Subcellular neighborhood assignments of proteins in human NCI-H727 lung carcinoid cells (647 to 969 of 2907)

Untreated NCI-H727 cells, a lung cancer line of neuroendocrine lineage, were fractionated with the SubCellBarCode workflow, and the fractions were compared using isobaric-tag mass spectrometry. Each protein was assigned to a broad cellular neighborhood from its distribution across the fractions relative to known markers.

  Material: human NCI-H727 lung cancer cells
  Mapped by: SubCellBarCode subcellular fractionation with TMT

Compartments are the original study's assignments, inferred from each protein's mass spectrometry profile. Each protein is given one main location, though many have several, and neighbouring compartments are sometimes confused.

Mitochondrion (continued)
gene	description	note
MFF	Mitochondrial fission factor	
MFN1	Mitofusin-1	
MFN2	Mitofusin-2	
MGST3	Glutathione S-transferase 3, mitochondrial	
MICU1	Calcium uptake protein 1, mitochondrial	
MICU2	Calcium uptake protein 2, mitochondrial	
MIGA1	Mitoguardin 1	
MIGA2	Mitoguardin 2	
MISP	Mitotic interactor and substrate of PLK1	annotated in UniProt as cell junction and focal adhesion
MKKS	Molecular chaperone MKKS	annotated in UniProt as cytoplasm and cytoskeleton
MMAB	Corrinoid adenosyltransferase MMAB	
MMP24OS	Protein MMP24OS	
MOXD1	DBH-like monooxygenase protein 1	annotated in UniProt as endoplasmic reticulum
MPC2	Mitochondrial pyruvate carrier 2	
MPP7	MAGUK p55 subfamily member 7	annotated in UniProt as membrane and lateral cell membrane
MPV17	Mitochondrial inner membrane protein Mpv17	
MRS2	Magnesium transporter MRS2 homolog, mitochondrial	
MT-CO1	Cytochrome c oxidase subunit 1	
MT-CO2	Cytochrome c oxidase subunit 2	
MT-ND1	NADH-ubiquinone oxidoreductase chain 1	
MT-ND2	NADH-ubiquinone oxidoreductase chain 2	
MT-ND4	NADH-ubiquinone oxidoreductase chain 4	
MTCH1	Mitochondrial carrier homolog 1	
MTCH2	Mitochondrial carrier homolog 2	
MTERF4	Transcription termination factor 4, mitochondrial	
MTFR1	Mitochondrial fission regulator 1	
MTFR1L	Mitochondrial fission regulator 1-like	
MTFR2	Mitochondrial fission regulator 2	
MTIF2	Translation initiation factor IF-2, mitochondrial	
MTX1	Metaxin-1	
MTX2	Metaxin-2	
MTX3	Metaxin-3	
MUL1	Mitochondrial ubiquitin ligase activator of NFKB 1	
MYO19	Unconventional myosin-XIX	
NAAA	N-acylethanolamine-hydrolyzing acid amidase	annotated in UniProt as lysosome and membrane
NDUFA10	NADH dehydrogenase [ubiquinone] 1 alpha subcomplex subunit 10, mitochondrial	
NDUFA11	NADH dehydrogenase [ubiquinone] 1 alpha subcomplex subunit 11	
NDUFA12	NADH dehydrogenase [ubiquinone] 1 alpha subcomplex subunit 12	
NDUFA2	NADH dehydrogenase [ubiquinone] 1 alpha subcomplex subunit 2	
NDUFA4	Cytochrome c oxidase subunit NDUFA4	
NDUFA5	NADH dehydrogenase [ubiquinone] 1 alpha subcomplex subunit 5	
NDUFA6	NADH dehydrogenase [ubiquinone] 1 alpha subcomplex subunit 6	
NDUFA8	NADH dehydrogenase [ubiquinone] 1 alpha subcomplex subunit 8	
NDUFA9	NADH dehydrogenase [ubiquinone] 1 alpha subcomplex subunit 9, mitochondrial	
NDUFAF1	Complex I intermediate-associated protein 30, mitochondrial	
NDUFAF2	NADH dehydrogenase [ubiquinone] 1 alpha subcomplex assembly factor 2	
NDUFAF3	NADH dehydrogenase [ubiquinone] 1 alpha subcomplex assembly factor 3	
NDUFAF4	NADH dehydrogenase [ubiquinone] 1 alpha subcomplex assembly factor 4	
NDUFAF6	NADH dehydrogenase (ubiquinone) complex I, assembly factor 6	
NDUFAF7	Protein arginine methyltransferase NDUFAF7, mitochondrial	
NDUFB1	NADH dehydrogenase [ubiquinone] 1 beta subcomplex subunit 1	
NDUFB10	NADH dehydrogenase [ubiquinone] 1 beta subcomplex subunit 10	
NDUFB11	NADH dehydrogenase [ubiquinone] 1 beta subcomplex subunit 11, mitochondrial	
NDUFB3	NADH dehydrogenase [ubiquinone] 1 beta subcomplex subunit 3	
NDUFB4	NADH dehydrogenase [ubiquinone] 1 beta subcomplex subunit 4	
NDUFB5	NADH dehydrogenase [ubiquinone] 1 beta subcomplex subunit 5, mitochondrial	
NDUFB6	NADH dehydrogenase [ubiquinone] 1 beta subcomplex subunit 6	
NDUFB7	NADH dehydrogenase [ubiquinone] 1 beta subcomplex subunit 7	
NDUFB8	NADH dehydrogenase [ubiquinone] 1 beta subcomplex subunit 8, mitochondrial	
NDUFB9	NADH dehydrogenase [ubiquinone] 1 beta subcomplex subunit 9	
NDUFC1	NADH dehydrogenase [ubiquinone] 1 subunit C1, mitochondrial	
NDUFC2	NADH dehydrogenase [ubiquinone] 1 subunit C2	
NDUFS1	NADH-ubiquinone oxidoreductase 75 kDa subunit, mitochondrial	
NDUFS2	NADH dehydrogenase [ubiquinone] iron-sulfur protein 2, mitochondrial	
NDUFS3	NADH dehydrogenase [ubiquinone] iron-sulfur protein 3, mitochondrial	
NDUFS4	NADH dehydrogenase [ubiquinone] iron-sulfur protein 4, mitochondrial	
NDUFS5	NADH dehydrogenase [ubiquinone] iron-sulfur protein 5	
NDUFS7	NADH dehydrogenase [ubiquinone] iron-sulfur protein 7, mitochondrial	
NDUFS8	NADH dehydrogenase [ubiquinone] iron-sulfur protein 8, mitochondrial	
NDUFV1	NADH dehydrogenase [ubiquinone] flavoprotein 1, mitochondrial	
NDUFV2	NADH dehydrogenase [ubiquinone] flavoprotein 2, mitochondrial	
NDUFV3	NADH dehydrogenase [ubiquinone] flavoprotein 3, mitochondrial	
NLRX1	NLR family member X1	
NME3	Nucleoside diphosphate kinase 3	
NNT	NAD(P) transhydrogenase, mitochondrial	
NRCAM	Neuronal cell adhesion molecule	annotated in UniProt as cell membrane and cell projection
NUDT6	Nucleoside diphosphate-linked moiety X motif 6	
OCIAD1	OCIA domain-containing protein 1	annotated in UniProt as endosome
OCIAD2	OCIA domain-containing protein 2	
ODF2	Outer dense fiber protein 2	annotated in UniProt as cytoplasm and cytoskeleton
OMA1	Metalloendopeptidase OMA1, mitochondrial	
OPA1	Dynamin-like GTPase OPA1, mitochondrial	
OXA1L	Mitochondrial inner membrane protein OXA1L	
PCDH9	Protocadherin-9	annotated in UniProt as cell membrane
PDK4	[Pyruvate dehydrogenase (acetyl-transferring)] kinase isozyme 4, mitochondrial	
PDSS2	All trans-polyprenyl-diphosphate synthase PDSS2	
PET117	Protein PET117 homolog, mitochondrial	
PGAM5	Serine/threonine-protein phosphatase PGAM5, mitochondrial	
PGS1	CDP-diacylglycerol--glycerol-3-phosphate 3-phosphatidyltransferase, mitochondrial	
PHB	Prohibitin	
PHB2	Prohibitin-2	
PISD	Phosphatidylserine decarboxylase proenzyme, mitochondrial	
PKP3	Plakophilin-3	annotated in UniProt as nucleus and cell junction
PLCD1	1-phosphatidylinositol 4,5-bisphosphate phosphodiesterase delta-1	
PLCD3	1-phosphatidylinositol 4,5-bisphosphate phosphodiesterase delta-3	annotated in UniProt as membrane and cytoplasm
PLD6	Mitochondrial cardiolipin hydrolase	
PLGRKT	Plasminogen receptor (KT)	annotated in UniProt as cell membrane
PNKD	Probable thioesterase PNKD	
POC1B	POC1 centriolar protein homolog B	annotated in UniProt as cytoplasm and cytoskeleton
POC5	Centrosomal protein POC5	annotated in UniProt as cytoplasm and cytoskeleton
PPTC7	Protein phosphatase PTC7 homolog	
PRR11	Proline-rich protein 11	annotated in UniProt as cytoplasm and nucleus
PTPMT1	Phosphatidylglycerophosphatase and protein-tyrosine phosphatase 1	
PTPN4	Tyrosine-protein phosphatase non-receptor type 4	annotated in UniProt as cell membrane and cytoplasm
RAB24	Ras-related protein Rab-24	annotated in UniProt as cytoplasm and cytosol
RANBP6	Ran-binding protein 6	annotated in UniProt as cytoplasm and nucleus
RHOG	Rho-related GTP-binding protein RhoG	annotated in UniProt as cell membrane
RHOT1	Mitochondrial Rho GTPase 1	
RHOT2	Mitochondrial Rho GTPase 2	
RMDN2	Regulator of microtubule dynamics protein 2	annotated in UniProt as membrane and cytoplasm
RMDN3	Regulator of microtubule dynamics protein 3	
RMND1	Required for meiotic nuclear division protein 1 homolog	
RNF167	E3 ubiquitin-protein ligase RNF167	annotated in UniProt as lysosome and endosome membrane
ROBO1	Roundabout homolog 1	annotated in UniProt as cell membrane and cell projection
ROMO1	Reactive oxygen species modulator 1	
RRAGC	Ras-related GTP-binding protein C	annotated in UniProt as cytoplasm and nucleus
RRAS2	Ras-related protein R-Ras2	annotated in UniProt as cell membrane and Golgi
SAMM50	Sorting and assembly machinery component 50 homolog	
SCO1	Protein SCO1 homolog, mitochondrial	
SCO2	Protein SCO2 homolog, mitochondrial	
SCRIB	Protein scribble homolog	annotated in UniProt as cell membrane and cell junction
SDHA	Succinate dehydrogenase [ubiquinone] flavoprotein subunit, mitochondrial	
SDHB	Succinate dehydrogenase [ubiquinone] iron-sulfur subunit, mitochondrial	
SDHC	Succinate dehydrogenase cytochrome b560 subunit, mitochondrial	
SERAC1	Protein SERAC1	
SETD9	SET domain-containing protein 9	
SFXN1	Sideroflexin-1	
SFXN2	Sideroflexin-2	
SFXN3	Sideroflexin-3	
SFXN4	Sideroflexin-4	
SFXN5	Sideroflexin-5	
SLC15A4	Solute carrier family 15 member 4	annotated in UniProt as lysosome and endosome membrane
SLC19A1	Reduced folate transporter	annotated in UniProt as cell membrane and apical cell membrane
SLC25A1	Tricarboxylate transport protein, mitochondrial	
SLC25A10	Mitochondrial dicarboxylate carrier	
SLC25A11	Mitochondrial 2-oxoglutarate/malate carrier protein	
SLC25A12	Electrogenic aspartate/glutamate antiporter SLC25A12, mitochondrial	
SLC25A13	Electrogenic aspartate/glutamate antiporter SLC25A13, mitochondrial	
SLC25A15	Mitochondrial ornithine transporter 1	
SLC25A16	Solute carrier family 25 member 16	
SLC25A19	Mitochondrial thiamine pyrophosphate carrier	
SLC25A20	Mitochondrial carnitine/acylcarnitine carrier protein	
SLC25A21	Mitochondrial 2-oxodicarboxylate carrier	
SLC25A22	Mitochondrial glutamate carrier 1	
SLC25A24	Mitochondrial adenyl nucleotide antiporter SLC25A24	
SLC25A25	Mitochondrial adenyl nucleotide antiporter SLC25A25	
SLC25A29	Mitochondrial basic amino acids transporter	
SLC25A3	Solute carrier family 25 member 3	
SLC25A33	Solute carrier family 25 member 33	
SLC25A35	Solute carrier family 25 member 35	
SLC25A36	Solute carrier family 25 member 36	
SLC25A37	Mitoferrin-1	
SLC25A40	Mitochondrial glutathione transporter SLC25A40	
SLC25A42	Mitochondrial coenzyme A transporter SLC25A42	
SLC25A44	Solute carrier family 25 member 44	
SLC25A46	Mitochondrial outer membrane protein SLC25A46	
SLC25A5	ADP/ATP translocase 2	
SLC25A6	ADP/ATP translocase 3	
SLC30A9	Proton-coupled zinc antiporter SLC30A9, mitochondrial	
SLC35A4	Probable UDP-sugar transporter protein SLC35A4	annotated in UniProt as Golgi
SMIM12	Small integral membrane protein 12	annotated in UniProt as membrane
SMIM20	Small integral membrane protein 20	
SMIM26	Small integral membrane protein 26	
SNTB1	Beta-1-syntrophin	annotated in UniProt as cell membrane and sarcolemma
SPG7	Mitochondrial inner membrane m-AAA protease component paraplegin	
SPNS1	Protein spinster homolog 1	
SQOR	Sulfide:quinone oxidoreductase, mitochondrial	
SSBP1	Single-stranded DNA-binding protein, mitochondrial	
STARD3NL	STARD3 N-terminal-like protein	annotated in UniProt as late endosome membrane
STK11IP	Serine/threonine-protein kinase 11-interacting protein	annotated in UniProt as cytoplasm
STOML2	Stomatin-like protein 2, mitochondrial	
SUCLG2	Succinate--CoA ligase [GDP-forming] subunit beta, mitochondrial	
SURF1	Surfeit locus protein 1	
SYBU	Syntabulin	annotated in UniProt as cytoplasm and cytoskeleton
TAZ	Tafazzin family protein	
TBC1D10A	TBC1 domain family member 10A	annotated in UniProt as cell projection and microvillus
TBC1D10B	TBC1 domain family member 10B	annotated in UniProt as cytoplasm and cell membrane
TDRKH	Tudor and KH domain-containing protein	
THEM4	Acyl-coenzyme A thioesterase THEM4	
TIMM10	Mitochondrial import inner membrane translocase subunit Tim10	
TIMM17A	Mitochondrial import inner membrane translocase subunit Tim17-A	
TIMM17B	Mitochondrial import inner membrane translocase subunit Tim17-B	
TIMM21	Mitochondrial import inner membrane translocase subunit Tim21	
TIMM22	Mitochondrial import inner membrane translocase subunit Tim22	
TIMM23	Mitochondrial import inner membrane translocase subunit Tim23	
TIMM29	Mitochondrial import inner membrane translocase subunit Tim29	
TIMM44	Mitochondrial import inner membrane translocase subunit TIM44	
TIMM50	Mitochondrial import inner membrane translocase subunit TIM50	
TIMM9	Mitochondrial import inner membrane translocase subunit Tim9	
TIMMDC1	Complex I assembly factor TIMMDC1, mitochondrial	
TMEM11	Transmembrane protein 11, mitochondrial	
TMEM126A	Transmembrane protein 126A	
TMEM126B	Complex I assembly factor TMEM126B, mitochondrial	
TMEM143	Transmembrane protein 143	annotated in UniProt as membrane
TMEM186	Transmembrane protein 186	
TMEM223	Transmembrane protein 223	
TMEM65	Transmembrane protein 65	
TMEM70	Transmembrane protein 70, mitochondrial	
TOMM20	Mitochondrial import receptor subunit TOM20 homolog	
TOMM22	Mitochondrial import receptor subunit TOM22 homolog	
TOMM40	Mitochondrial import receptor subunit TOM40 homolog	
TOMM5	Mitochondrial import receptor subunit TOM5 homolog	
TOMM70	Mitochondrial import receptor subunit TOM70	
TRABD	TraB domain-containing protein	
TRAK1	Trafficking kinesin-binding protein 1	
TRIP11	Thyroid receptor-interacting protein 11	annotated in UniProt as Golgi and cytoplasm
TSPO	Translocator protein	
TTC19	Tetratricopeptide repeat protein 19, mitochondrial	
TTYH3	Protein tweety homolog 3	annotated in UniProt as cell membrane
TXNIP	Thioredoxin-interacting protein	annotated in UniProt as cytoplasm and nucleus
UQCC1	Ubiquinol-cytochrome c reductase complex assembly factor 1	
UQCC2	Ubiquinol-cytochrome c reductase complex assembly factor 2	
UQCR10	Cytochrome b-c1 complex subunit 9	
UQCRB	Cytochrome b-c1 complex subunit 7	
UQCRC1	Cytochrome b-c1 complex subunit 1, mitochondrial	
UQCRC2	Cytochrome b-c1 complex subunit 2, mitochondrial	
UQCRFS1	Cytochrome b-c1 complex subunit Rieske, mitochondrial	
UQCRH	Cytochrome b-c1 complex subunit 6, mitochondrial	
UQCRQ	Cytochrome b-c1 complex subunit 8	
USP30	Ubiquitin carboxyl-terminal hydrolase 30	
UTRN	Utrophin	annotated in UniProt as postsynaptic cell membrane and cytoplasm
VDAC1	Non-selective voltage-gated ion channel VDAC1	
VDAC2	Non-selective voltage-gated ion channel VDAC2	
VDAC3	Non-selective voltage-gated ion channel VDAC3	
YME1L1	ATP-dependent zinc metalloprotease YME1L1	
ZFPL1	Zinc finger protein-like 1	annotated in UniProt as Golgi
ZNF76	Zinc finger protein 76	annotated in UniProt as nucleus

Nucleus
gene name	protein	note
A1CF	APOBEC1 complementation factor	
AASS	Alpha-aminoadipic semialdehyde synthase, mitochondrial	annotated in UniProt as mitochondrion
AATF	Protein AATF	
ABAT	4-aminobutyrate aminotransferase, mitochondrial	annotated in UniProt as mitochondrion
ABRAXAS1	BRCA1-A complex subunit Abraxas 1	
ACAA2	3-ketoacyl-CoA thiolase, mitochondrial	annotated in UniProt as mitochondrion
ACADS	Short-chain specific acyl-CoA dehydrogenase, mitochondrial	annotated in UniProt as mitochondrion
ACIN1	Apoptotic chromatin condensation inducer in the nucleus	
ACO2	Aconitate hydratase, mitochondrial	annotated in UniProt as mitochondrion
ACOT2	Acyl-coenzyme A thioesterase 2, mitochondrial	annotated in UniProt as mitochondrion
ACOT9	Acyl-coenzyme A thioesterase 9, mitochondrial	annotated in UniProt as mitochondrion
ACP6	Lysophosphatidic acid phosphatase type 6	annotated in UniProt as mitochondrion
ACTR8	Actin-related protein 8	
ADAM12	Disintegrin and metalloproteinase domain-containing protein 12	annotated in UniProt as cell membrane and secreted
ADAR	Double-stranded RNA-specific adenosine deaminase	
ADARB1	Double-stranded RNA-specific editase 1	
ADGRL3	Adhesion G protein-coupled receptor L3	annotated in UniProt as cell membrane and postsynaptic cell membrane
ADNP	Activity-dependent neuroprotector homeobox protein	
ADNP2	Activity-dependent neuroprotector homeobox protein 2	
AEBP1	Adipocyte enhancer-binding protein 1	
AEBP2	Zinc finger protein AEBP2	
AFF4	AF4/FMR2 family member 4	
AFM	Afamin	annotated in UniProt as secreted
AGGF1	Angiogenic factor with G patch and FHA domains 1	annotated in UniProt as cytoplasm and secreted
AGMAT	Guanidino acid hydrolase, mitochondrial	annotated in UniProt as mitochondrion
AGR2	Anterior gradient protein 2 homolog	annotated in UniProt as secreted and endoplasmic reticulum
AGR3	Anterior gradient protein 3	annotated in UniProt as endoplasmic reticulum
AGT	Angiotensinogen	annotated in UniProt as secreted
AHCTF1	Protein ELYS	
AHNAK	Neuroblast differentiation-associated protein AHNAK	
AHNAK2	Protein AHNAK2	
AK2	Adenylate kinase 2, mitochondrial	annotated in UniProt as mitochondrion
AKAP17A	A-kinase anchor protein 17A	
AKAP8	A-kinase anchor protein 8	
AKR1D1	Aldo-keto reductase family 1 member D1	annotated in UniProt as cytoplasm
ALAS1	5-aminolevulinate synthase, non-specific, mitochondrial	annotated in UniProt as mitochondrion
ALDH1B1	Aldehyde dehydrogenase X, mitochondrial	annotated in UniProt as mitochondrion
ALDH2	Aldehyde dehydrogenase, mitochondrial	annotated in UniProt as mitochondrion
ALDH6A1	Methylmalonate-semialdehyde/malonate-semialdehyde dehydrogenase [acylating], mitochondrial	annotated in UniProt as mitochondrion
ALKBH5	RNA demethylase ALKBH5	
ALYREF	THO complex subunit 4	
AMBP	Protein AMBP	
AMBRA1	Activating molecule in BECN1-regulated autophagy protein 1	
ANAPC1	Anaphase-promoting complex subunit 1	
ANAPC16	Anaphase-promoting complex subunit 16	
ANAPC2	Anaphase-promoting complex subunit 2	
ANAPC4	Anaphase-promoting complex subunit 4	
ANAPC7	Anaphase-promoting complex subunit 7	
ANG	Angiogenin	
ANGEL2	Protein angel homolog 2	
ANK2	Ankyrin-2	annotated in UniProt as cytoplasm and cytoskeleton
ANKHD1-EIF4EBP3	ANKHD1-EIF4EBP3 readthrough	
ANKRD10	Ankyrin repeat domain-containing protein 10	
ANKRD11	Ankyrin repeat domain-containing protein 11	
ANKRD12	Ankyrin repeat domain-containing protein 12	
ANLN	Anillin	
AOC1	Diamine oxidase [copper-containing]	annotated in UniProt as secreted and extracellular space
API5	Apoptosis inhibitor 5	
APOBEC3B	DNA dC->dU-editing enzyme APOBEC-3B	
APOBEC3C	DNA dC->dU-editing enzyme APOBEC-3C	
APOBEC3F	DNA dC->dU-editing enzyme APOBEC-3F	annotated in UniProt as cytoplasm and p-body
APTX	Aprataxin	
AQR	RNA helicase aquarius	
ARG2	Arginase-2, mitochondrial	annotated in UniProt as mitochondrion
ARGLU1	Arginine and glutamate-rich protein 1	
ARID1A	AT-rich interactive domain-containing protein 1A	
ARID1B	AT-rich interactive domain-containing protein 1B	
ARID2	AT-rich interactive domain-containing protein 2	
ARID4A	AT-rich interactive domain-containing protein 4A	
ARID4B	AT-rich interactive domain-containing protein 4B	
ARL14EP	ARL14 effector protein	annotated in UniProt as cytoplasm
ARL6IP4	ADP-ribosylation factor-like protein 6-interacting protein 4	
ARNT2	Aryl hydrocarbon receptor nuclear translocator 2	
ASF1A	Histone chaperone ASF1A	
ASF1B	Histone chaperone ASF1B	
ASH1L	Histone-lysine N-methyltransferase ASH1L	
ASH2L	Set1/Ash2 histone methyltransferase complex subunit ASH2	
ASXL1	Polycomb group protein ASXL1	
ASXL2	Putative Polycomb group protein ASXL2	
ASXL3	Putative Polycomb group protein ASXL3	
ATAD2	ATPase family AAA domain-containing protein 2	
ATAD2B	ATPase family AAA domain-containing protein 2B	
ATAD5	ATPase family AAA domain-containing protein 5	
ATF1	Cyclic AMP-dependent transcription factor ATF-1	
ATF3	Cyclic AMP-dependent transcription factor ATF-3	
ATF7IP	Activating transcription factor 7-interacting protein 1	
ATPAF2	ATP synthase mitochondrial F1 complex assembly factor 2	annotated in UniProt as mitochondrion
ATRX	Transcriptional regulator ATRX	
ATXN1	Ataxin-1	
ATXN7	Ataxin-7	
ATXN7L1	Ataxin-7-like protein 1	
ATXN7L2	Ataxin-7-like protein 2	
ATXN7L3	Ataxin-7-like protein 3	
AUH	Methylglutaconyl-CoA hydratase, mitochondrial	annotated in UniProt as mitochondrion
AZIN2	Antizyme inhibitor 2	
B3GLCT	Beta-1,3-glucosyltransferase	annotated in UniProt as endoplasmic reticulum